Title: SSS1 Protein transport protein SSS1 in Saccharomyces cerevisiae [P35179]

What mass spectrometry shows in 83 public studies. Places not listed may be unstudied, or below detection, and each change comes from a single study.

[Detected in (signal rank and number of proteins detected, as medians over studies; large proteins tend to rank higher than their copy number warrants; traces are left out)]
• cultured cells	no. 540 of 3300 (68 studies, middle half 280 to 740)
• colonies	no. 740 of 2500 (1 study)
• meiotic cells	no. 860 of 2600 (1 study)

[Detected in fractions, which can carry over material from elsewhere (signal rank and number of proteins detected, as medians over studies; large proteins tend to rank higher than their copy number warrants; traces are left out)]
• cultured cells, 6,000 g pellet	no. 33 of 4000 (1 study)
• cultured cells, ER membranes, Rtn1 immunoisolation	no. 51 of 1600 (1 study)
• cultured cells, 3,000 g pellet	no. 81 of 3900 (1 study)
• cultured cells, vacuoles	no. 70 of 2000 (2 studies, 31 to 110)
• cultured cells, vacuolar membrane	no. 83 of 2600 (1 study)
• cultured cells, 1,000 g pellet	no. 110 of 3900 (1 study)
• cultured cells, 12,000 g pellet	no. 110 of 3600 (1 study)
• cultured cells, carbonate-washed membranes	no. 200 of 2900 (1 study)
• cultured cells, nucleus	no. 250 of 3300 (1 study)
• cultured cells, 24,000 g pellet	no. 270 of 3400 (1 study)
• cultured cells, mitochondria	no. 280 of 2900 (4 studies, 220 to 420)
• cultured cells, insoluble fraction	no. 290 of 2800 (1 study)
• cultured cells, ER membranes, Elo3 immunoisolation	no. 270 of 2100 (1 study)
• cultured cells, crude membranes	no. 720 of 3500 (1 study)
• cultured cells, chromatin	no. 980 of 4000 (1 study)

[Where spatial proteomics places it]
• endoplasmic reticulum	yeast cells

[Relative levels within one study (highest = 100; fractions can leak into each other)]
• fractions of cultured cells: ER membranes, Rtn1 immunoisolation 100, carbonate-washed membranes 20, crude membranes 7, whole 3
• fractions of cultured cells: 100 kDa filter retentate 100, 30 kDa filter retentate 8, 50 kDa filter retentate 6
• fractions of cultured cells: 6,000 g pellet 100, 3,000 g pellet 86, 1,000 g pellet 75, 12,000 g pellet 52, down to cytosol 1

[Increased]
• Saccharomyces cerevisiae chemostat cultures at dilution rate 0.2 per hour; nitrogen limitation (C/N 30) vs carbon limitation: 1.8-fold (n=2)
• Saccharomyces cerevisiae chemostat cultures at dilution rate 0.2 per hour; nitrogen limitation (C/N 50) vs carbon limitation: 2.2-fold (n=2)
• W303 Saccharomyces cerevisiae cells synchronized in G1 with alpha factor and released; nocodazole mitotic arrest (90 min) vs early S-phase (30 min) after release from G1: 1.3-fold (n=3)

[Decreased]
• chromatin fraction of alpha-factor G1-arrested Saccharomyces cerevisiae cells; Zeocin vs untreated, in wild-type cells: 1.9-fold (n=3)
• Saccharomyces cerevisiae cells; 42 °C for 60 min vs 25 °C, wild type: 1.8-fold (n=3)
• Saccharomyces cerevisiae cells; 42 °C for 60 min vs 25 °C, Hsf1-depleted Msn2/4-deleted cells: 2.1-fold (n=3)
• clarified lysate of Saccharomyces cerevisiae BY4742 cells from log-phase culture; desiccated and rehydrated soluble fraction vs total lysate: 10-fold (n=3)

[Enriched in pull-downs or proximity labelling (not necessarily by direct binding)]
• anti-GFP pull-downs from Saccharomyces cerevisiae cells; GFP-Psf2 pull-down vs untagged control, S phase: quantified only in S phase GFP-Psf2 (n=3)
• cobalt-affinity pull-downs from UV-irradiated Saccharomyces cerevisiae W303 cells; His-Hsc82 pull-down vs untagged strain pull-down: quantified only in His-Hsc82 WT (n=3)

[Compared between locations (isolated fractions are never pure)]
• Saccharomyces cerevisiae cells expressing Elo3 bait grown in SCD complete medium; Elo3-isolated ER membranes vs whole cell lysate: 33-fold higher (n=3)
• Saccharomyces cerevisiae cells expressing Rtn1 bait grown in SCD complete medium; Rtn1-isolated ER membranes vs whole cell lysate: 27-fold higher (n=3)